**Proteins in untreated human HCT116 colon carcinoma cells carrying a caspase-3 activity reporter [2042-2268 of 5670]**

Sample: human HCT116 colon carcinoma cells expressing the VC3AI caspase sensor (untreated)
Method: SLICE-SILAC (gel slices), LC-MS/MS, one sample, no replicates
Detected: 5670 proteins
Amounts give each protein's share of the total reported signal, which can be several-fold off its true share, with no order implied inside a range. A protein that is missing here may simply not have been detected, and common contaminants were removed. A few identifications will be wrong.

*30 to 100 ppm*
AAMP; AATF; ADISSP; AKAP8; ALCAM; ALDH16A1; AMPD2; AP1G2; AP2A2; AP2S1; ARFGAP2; ARGLU1; ARHGAP12; ARHGEF16; ASMTL; ATAD1; ATP2B1; ATP5PF.
ATP6V0D1; ATP6V1D; ATPAF2; ATXN2; AVL9; BPNT2; BPTF; BROX; C11orf68; C11orf98; CASK; CAV2; CCDC86; CCNT1; CCZ1/CCZ1B; CDC42BPA; CDK12; CDK2.
CEP170; CHMP2A; CHUK; CLPP; COPG2; COPS3; COPS8; CPNE7; CRKL; CRLF3; CSNK2A2; CSTF1; CSTF3; CTSA; CTSZ; CUL4A; DCTN4; DCUN1D1.
DENR; DHX38; DIMT1; DNMBP; DR1; DUSP3; EARS2; EFL1; EIF2B4; EIF3M; EMC1; ENY2; EXOSC2; EXOSC3; EXOSC8; FAM91A1; FANCD2; FANCI.
FERMT1; FOXK1; FRYL; GALE; GCSH; GET3; GGH; GLRX3; GMPR2; GNA11; GNA13; GNS; GOLGA3; GOLGA4; GPX1; GSDMD; GTF3C3; GTF3C4.
HADH; HARS2; HERC2; HGH1; HIBADH; HPCAL1; HSPBP1; IDH3G; IMP4; IPO11; JPT2; LANCL1; LAS1L; LEMD3; LIG3; LYPLA1; MACROH2A2; MAD2L1.
MALT1; MAP1S; MAP2K4; MAP4K4; MAP7; METTL13; MFAP1; MGME1; MIPEP; MRPL10; MRPL13; MRPL46; MRPS10; MRPS16; MRPS17; MRPS26; MRPS28; MRPS30.
MRRF; MTX2; MYCBP; NANS; NAPA; NCEH1; NDUFAF4; NDUFB4; NDUFC2/NDUFC2-KCTD14; NDUFS5; NFS1; NIF3L1; NIPSNAP2; NOP9; NSA2; NT5E; NTMT1; NUP37.
NUP58; NXF1; OSTF1; PAK4; PAM16; PAWR; PDCD4; PDHX; PEX19/DCAF8; PIN1; PKP2; PM20D2; PNPLA6; POLDIP2; POLR2E; PPFIBP1; PPIL3; PPP1R13L.
PRKCD; PRKRA; PRP4K; PRPF3; PRRC1; PUM1; PUS1; PWP1; PXN; PYM1; RAB3D; RAB3GAP1; RAD50; RAP2B; RB1; RBM12B; RBM15; REPS1.
RETSAT; RFC1; RIDA; RPRD2; RPS27L; RSU1; SCAMP1; SCO1; SCYL1; SCYL2; SEC24B; SEPTIN10; SERPINB5; SMARCE1; SNX12; SRC; STAMBP; SUMF2.
SUPV3L1; TBCE; TELO2; TFCP2; TFIP11; TIMM50; TMEM167A; TMEM43; TMX2; TPD52; TPM2; TRMT5; TXLNA; TYMP; TYMS; UBL4A; UBL5; UCK2.
UQCRQ; UTP14A; UTRN; VIRMA; VPS33B; VPS51; VWA8; WDR26; WDR5; YTHDC1; ZPR1.